Danio rerio si:dkey-16m19.1 Uncharacterized protein cusr [A0A8M1PV78]

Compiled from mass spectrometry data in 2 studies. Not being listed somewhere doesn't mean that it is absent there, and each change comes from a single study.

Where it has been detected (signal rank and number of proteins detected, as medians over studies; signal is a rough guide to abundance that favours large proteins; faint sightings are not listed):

- gastrointestinal tract — #520 of 1700 (1 study)
- PAC2 cells — #2100 of 6400 (1 study)

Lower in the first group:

- day 18 (early stationary phase) vs day 7 (mid-exponential phase), in zebrafish PAC2 embryonic cell line cultured cells: 1.6x (n=3)